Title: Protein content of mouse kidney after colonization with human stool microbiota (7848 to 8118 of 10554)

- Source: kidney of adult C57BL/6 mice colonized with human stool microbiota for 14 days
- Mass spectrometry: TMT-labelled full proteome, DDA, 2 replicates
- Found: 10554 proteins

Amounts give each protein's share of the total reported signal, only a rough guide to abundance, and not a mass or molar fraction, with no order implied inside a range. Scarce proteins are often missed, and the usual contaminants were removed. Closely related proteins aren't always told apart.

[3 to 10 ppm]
- 2410002F23Rik, RIKEN cDNA 2410002F23 gene
- Aatk, Serine/threonine-protein kinase LMTK1
- Acot3, Acyl-coenzyme A thioesterase 3
- Adamts1, A disintegrin and metalloproteinase with thrombospondin motifs 1
- Adat1, tRNA-specific adenosine deaminase 1
- Aif1, Allograft inflammatory factor 1
- Ak6, Adenylate kinase isoenzyme 6
- Amotl2, Angiomotin-like protein 2
- Ap1g2, AP-1 complex subunit gamma-like 2
- Apbb1, Amyloid beta precursor protein binding family B member 1
- Apcs, Serum amyloid P-component
- Aplf, Aprataxin and PNK-like factor
- Aqp7, Aquaporin-7
- Arap3, Arf-GAP with Rho-GAP domain, ANK repeat and PH domain-containing protein 3
- Arhgap45, Rho GTPase-activating protein 45
- Arid5b, AT-rich interactive domain-containing protein 5B
- Arl2bp, ADP-ribosylation factor-like protein 2-binding protein
- Arnt2, Aryl hydrocarbon receptor nuclear translocator 2
- Arpp21, cAMP-regulated phosphoprotein 21
- Atf7ip, Activating transcription factor 7-interacting protein 1
- Atg4a, Cysteine protease ATG4A
- Atn1, Atrophin-1
- Atp8b1, Phospholipid-transporting ATPase IC
- B3gat3, Galactosylgalactosylxylosylprotein 3-beta-glucuronosyltransferase 3
- Bace1, Beta-secretase 1
- Bmp1, Bone morphogenetic protein 1
- Borcs6, BLOC-1-related complex subunit 6
- Brinp2, BMP/retinoic acid-inducible neural-specific protein 2
- C1qtnf7, Complement C1q tumor necrosis factor-related protein 7
- Camkmt, Calmodulin-lysine N-methyltransferase
- Camta2, Calmodulin-binding transcription activator 2
- Card6, Caspase recruitment domain family, member 6
- Cbfb, Core-binding factor subunit beta
- Cby1, Protein chibby homolog 1
- Ccdc134, Coiled-coil domain-containing protein 134
- Ccnl2, Cyclin-L2
- Cd302, CD302 antigen
- Cdan1, Codanin-1
- Cdh18, Cadherin 18
- Cdh6, Cadherin-6
- Cdh7, Cadherin-7
- Cdr2, Cerebellar degeneration-related protein 2
- Cep120, Centrosomal protein of 120 kDa
- Cfap20, Cilia- and flagella-associated protein 20
- Chat, Choline O-acetyltransferase
- Chlsn, Cholesin
- Cir1, Corepressor interacting with RBPJ 1
- Clstn2, Calsyntenin-2
- Clvs2, Clavesin-2
- Coa6, Cytochrome c oxidase assembly factor 6 homolog
- Col3a1, Collagen alpha-1(III) chain
- Ctdspl, CTD small phosphatase-like protein
- Dcp2, m7GpppN-mRNA hydrolase
- Dennd1b, DENN domain-containing protein 1B
- Dennd6b, Protein DENND6B
- Dgke, Diacylglycerol kinase epsilon
- Dixdc1, Dixin
- Dlc1, Rho GTPase-activating protein 7
- Dnase2, Deoxyribonuclease-2-alpha
- Dph7, Diphthine methyltransferase
- Drp2, Dystrophin-related protein 2
- Dxo, Decapping and exoribonuclease protein
- Ednrb, Endothelin receptor type B
- Elac1, Zinc phosphodiesterase ELAC protein 1
- Ercc1, DNA excision repair protein ERCC-1
- Exosc9, Exosome complex component RRP45
- F7, Coagulation factor VII
- Faim2, Protein lifeguard 2
- Fastkd1, FAST kinase domain-containing protein 1, mitochondrial
- Fcho1, F-BAR domain only protein 1
- Fem1aa, Protein fem-1 homolog A-A
- Fgfr4, Fibroblast growth factor receptor 4
- Fhip1a, FHF complex subunit HOOK-interacting protein 1A
- Fhip2b, FHF complex subunit HOOK-interacting protein 2B
- Flvcr2, Choline/ethanolamine transporter FLVCR2
- Fntb, Protein farnesyltransferase subunit beta
- Foxg1, Forkhead box protein G1
- Foxj3, Forkhead box protein J3
- Foxk2, Forkhead box protein K2
- Fxn, Frataxin, mitochondrial
- Gabra4, Gamma-aminobutyric acid receptor subunit alpha-4
- Gdpd5, Glycerophosphodiester phosphodiesterase domain-containing protein 5
- Glce, D-glucuronyl C5-epimerase
- Gm55359, Complex1_LYR_dom domain-containing protein
- Gon7, EKC/KEOPS complex subunit GON7
- Gpc5, Glypican-5
- Gpr89, Golgi pH regulator
- Gprc5a, Retinoic acid-induced protein 3
- Gpx7, Glutathione peroxidase 7
- Gramd1a, Protein Aster-A
- Grk5, G protein-coupled receptor kinase 5
- Gtpbp3, 5-taurinomethyluridine-[tRNA] synthase subunit GTPB3, mitochondrial
- Gulp1, PTB domain-containing engulfment adapter protein 1
- Gzf1, GDNF-inducible zinc finger protein 1
- H2-Q8, H-2 class I histocompatibility antigen, Q8 alpha chain
- Hamp2, Hepcidin-2
- Hgfac, Hepatocyte growth factor activator serine protease
- Hivep2, Transcription factor HIVEP2
- Ift46, Intraflagellar transport protein 46 homolog
- Ift88, Intraflagellar transport protein 88 homolog
- Igfbp3, Insulin-like growth factor-binding protein 3
- Igkv1-135, Immunoglobulin kappa variable 1-135
- Igkv12-44, Immunoglobulin kappa variable 12-44
- Ipmk, Inositol polyphosphate multikinase
- Iqce, IQ domain-containing protein E
- Irf5, Interferon regulatory factor 5
- Jam2, Junctional adhesion molecule B
- Jund, Transcription factor JunD
- Kcnab1, Voltage-gated potassium channel subunit beta-1
- Kcnb2, Potassium voltage-gated channel subfamily B member 2
- Kcnip2, A-type potassium channel modulatory protein KCNIP2
- Kctd1, BTB/POZ domain-containing protein KCTD1
- Kctd9, BTB/POZ domain-containing protein KCTD9
- Kdm1b, Lysine-specific histone demethylase 1B
- Kdm8, Bifunctional peptidase and arginyl-hydroxylase JMJD5
- Kirrel3, Kin of IRRE-like protein 3
- Klhl3, Kelch-like protein 3
- Lect2, Leukocyte cell-derived chemotaxin-2
- Lgi4, Leucine-rich repeat LGI family member 4
- Lin54, Protein lin-54 homolog
- Llph, Protein LLP homolog
- Lrfn2, Leucine-rich repeat and fibronectin type-III domain-containing protein 2
- Lrrc49, Leucine-rich repeat-containing protein 49
- Lrrc66, Leucine-rich repeat-containing protein 66
- Lrrtm1, Leucine-rich repeat transmembrane neuronal protein 1
- Magee1, Melanoma-associated antigen E1
- Man2a2, Alpha-mannosidase 2x
- Map3k3, Mitogen-activated protein kinase kinase kinase 3
- Mapk8ip1, C-Jun-amino-terminal kinase-interacting protein 1
- Mdh1b, Putative malate dehydrogenase 1B
- Meaf6, Chromatin modification-related protein MEAF6
- Med25, Mediator of RNA polymerase II transcription subunit 25
- Mef2a, Myocyte-specific enhancer factor 2A
- Mef2d, Myocyte-specific enhancer factor 2D
- Mgat3, Beta-1,4-mannosyl-glycoprotein 4-beta-N-acetylglucosaminyltransferase
- Mgat4b, Alpha-1,3-mannosyl-glycoprotein 4-beta-N-acetylglucosaminyltransferase B
- Mgat5, Alpha-1,6-mannosylglycoprotein 6-beta-N-acetylglucosaminyltransferase A
- Mid1, E3 ubiquitin-protein ligase Midline-1
- Mrpl32, Large ribosomal subunit protein bL32m
- Mtrr, Methionine synthase reductase
- Mturn, Maturin
- N4bp2l2, NEDD4-binding protein 2-like 2
- Naa12, N-terminal amino-acid N(alpha)-acetyltransferase NatA
- Naa20, N-alpha-acetyltransferase 20
- Naa80, N-alpha-acetyltransferase 80
- Nav3, Neuron navigator 3
- Ndfip1, NEDD4 family-interacting protein 1
- Ndor1, NADPH-dependent diflavin oxidoreductase 1
- Nell2, Protein kinase C-binding protein NELL2
- Nkap, NF-kappa-B-activating protein
- Noc4l, Nucleolar complex protein 4 homolog
- Nphp1, Nephrocystin-1
- Nsmaf, Protein FAN
- Ntn1, Netrin-1
- Oaf, Out at first protein homolog
- Ogfod1, Prolyl 3-hydroxylase OGFOD1
- Otub2, Ubiquitin thioesterase OTUB2
- Pagr1a, PAXIP1-associated glutamate-rich protein 1A
- Panx2, Pannexin-2
- Paqr7, Membrane progestin receptor alpha
- Pax8, Paired box protein Pax-8
- Pbp2, Phosphatidylethanolamine-binding protein 2
- Pcsk1, Neuroendocrine convertase 1
- Pdzrn3, E3 ubiquitin-protein ligase PDZRN3
- Per1, Period circadian protein homolog 1
- Pglyrp2, N-acetylmuramoyl-L-alanine amidase
- Phactr3, Phosphatase and actin regulator 3
- Phf11, PHD finger protein 11
- Phlda1, Pleckstrin homology-like domain family A member 1
- Pi16, Peptidase inhibitor 16
- Pias2, E3 SUMO-protein ligase PIAS2
- Pign, GPI ethanolamine phosphate transferase 1
- Pik3cg, Phosphatidylinositol 4,5-bisphosphate 3-kinase catalytic subunit gamma isoform
- Pip4p1, Type 1 phosphatidylinositol 4,5-bisphosphate 4-phosphatase
- Pold3, DNA polymerase delta subunit 3
- Polg2, DNA polymerase subunit gamma-2
- Polr2f, DNA-directed RNA polymerases I, II, and III subunit RPABC2
- Polr3gl, DNA-directed RNA polymerase III subunit RPC7-like
- Ppp1r16a, Protein phosphatase 1 regulatory subunit 16A
- Ppp4r3b, Serine/threonine-protein phosphatase 4 regulatory subunit 3B
- Prelid2, PRELI domain-containing protein 2
- Prkch, Protein kinase C eta type
- Prkg2, cGMP-dependent protein kinase 2
- Prpf38a, Pre-mRNA-splicing factor 38A
- Prrt1, Proline-rich transmembrane protein 1
- Psen1, Presenilin-1
- Ptrh1, Probable peptidyl-tRNA hydrolase
- Pxdc1, PX domain-containing protein 1
- Q149G0, UPF0561 protein C2orf68 homolog
- Radil, Ras-associating and dilute domain-containing protein
- Rbm15b, Putative RNA-binding protein 15B
- Rc3h2, Roquin-2
- Rel, Proto-oncogene c-Rel
- Rem1, GTP-binding protein REM 1
- Rere, Arginine-glutamic acid dipeptide repeats protein
- Rhpn1, Rhophilin-1
- Rnaseh2c, Ribonuclease H2 subunit C
- Rnd2, Rho-related GTP-binding protein RhoN
- Rnf141, RING finger protein 141
- rp9, Retinitis pigmentosa 9 protein homolog
- Rps19bp1, Active regulator of SIRT1
- Rpusd1, RNA pseudouridylate synthase domain-containing protein 1
- Rrp8, Ribosomal RNA-processing protein 8
- Rusc2, AP-4 complex accessory subunit RUSC2
- Scn7a, Sodium channel protein type 7 subunit alpha
- Sdc1, Syndecan-1
- Sdc3, Syndecan-3
- Sec22a, Vesicle-trafficking protein SEC22a
- Selenof, Selenoprotein F
- Selenok, Selenoprotein K
- Sesn2, Sestrin-2
- Setd6, N-lysine methyltransferase SETD6
- Sftpb, Pulmonary surfactant-associated protein B
- Sfxn4, Sideroflexin-4
- Sgce, Epsilon-sarcoglycan
- Sgf29, SAGA-associated factor 29
- Sirt6, NAD-dependent protein deacylase sirtuin-6
- Slc18a2, Synaptic vesicular amine transporter
- Slc25a14, Brain mitochondrial carrier protein 1
- Slc25a26, Mitochondrial S-adenosylmethionine carrier protein
- Slc40a1, Ferroportin
- Slc45a1, Proton-associated sugar transporter A
- Slc6a7, Sodium-dependent proline transporter
- Slc9a7, Sodium/hydrogen exchanger 7
- Smarcad1, SWI/SNF-related matrix-associated actin-dependent regulator of chromatin subfamily A containing DEAD/H box 1
- Smim7, Small integral membrane protein 7
- Sorcs3, VPS10 domain-containing receptor SorCS3
- Sp110, Sp110 nuclear body protein
- Spice1, Spindle and centriole-associated protein 1
- Srebf2, Sterol regulatory element-binding protein 2
- Stmn2, Stathmin-2
- Svop, Synaptic vesicle 2-related protein
- Synj2, Synaptojanin-2
- Taf11, Transcription initiation factor TFIID subunit 11
- Tbc1d14, TBC1 domain family member 14
- Tbc1d25, TBC1 domain family member 25
- Tcf4, Transcription factor 4
- Tef, Thyrotroph embryonic factor
- Telo2, Telomere length regulation protein TEL2 homolog
- Tfe3, Transcription factor E3
- Tgfbr1, TGF-beta receptor type-1
- Tlcd1, TLC domain-containing protein 1
- Tmem266, Transmembrane protein 266
- Tmem51, Transmembrane protein 51
- Tmem59, Transmembrane protein 59
- Tmem62, Transmembrane protein 62
- Tmsb15b1, Thymosin beta
- Togaram1, TOG array regulator of axonemal microtubules protein 1
- Tpbg, Trophoblast glycoprotein
- Tra2a, Transformer-2 protein homolog alpha
- Traf3ip1, TRAF3-interacting protein 1
- Triap1, TP53-regulated inhibitor of apoptosis 1
- Trmt11, tRNA (guanine(10)-N(2))-methyltransferase TRMT11
- Trmt61a, tRNA (adenine(58)-N(1))-methyltransferase catalytic subunit TRMT61A
- Trpc4ap, Short transient receptor potential channel 4-associated protein
- Tti1, TELO2-interacting protein 1 homolog
- Tyms, Thymidylate synthase
- Unc5c, Netrin receptor UNC5C
- Unc79, Protein unc-79 homolog
- Unkl, Putative E3 ubiquitin-protein ligase UNKL
- Usp13, Ubiquitin carboxyl-terminal hydrolase 13
- Usp29, Ubiquitin carboxyl-terminal hydrolase 29
- Usp36, Ubiquitin carboxyl-terminal hydrolase 36
- Usp53, Ubiquitin carboxyl-terminal hydrolase 53
- Wdsub1, WD repeat, SAM and U-box domain-containing protein 1
- Xaf1, XIAP-associated factor 1
- Xkr6, XK-related protein 6
- Yipf5, Protein YIPF5
- Yju2, Splicing factor YJU2
- Zbtb7a, Zinc finger and BTB domain-containing protein 7A
- Zg16, Zymogen granule membrane protein 16